== Cavia porcellus CRABP1, FABP domain-containing protein ==

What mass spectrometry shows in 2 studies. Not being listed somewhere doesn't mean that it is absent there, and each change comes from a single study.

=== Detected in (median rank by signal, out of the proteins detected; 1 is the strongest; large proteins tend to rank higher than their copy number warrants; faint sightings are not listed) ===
retina; no. 740 of 6600 (1 study)
choroid; no. 970 of 6700 (1 study)
sclera; no. 1300 of 6100 (1 study)

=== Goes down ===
aortic constriction plus isoproterenol heart failure vs sham control, in left ventricle free wall of guinea pig hearts: 1.5-fold (n=4)
albino vs pigmented guinea pigs, both hyperopic, in retina of postnatal day 14 guinea pigs: 1.3-fold